# Chlorocebus sabaeus RAB3 GTPase activating non-catalytic protein subunit 2 (RAB3GAP2)

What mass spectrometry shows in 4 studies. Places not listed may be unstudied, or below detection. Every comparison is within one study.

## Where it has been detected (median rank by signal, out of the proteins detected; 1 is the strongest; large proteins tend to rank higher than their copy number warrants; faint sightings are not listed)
• Vero E6 cells: no. 1200 of 5100 (2 studies, 360 to 2100)
• Vero E6 cells (Chlorocebus sabaeus with Severe acute respiratory syndrome coronavirus 2): no. 1800 of 4400 (3 studies, 370 to 2900)
• COS-7 cells: no. 3200 of 7900 (1 study)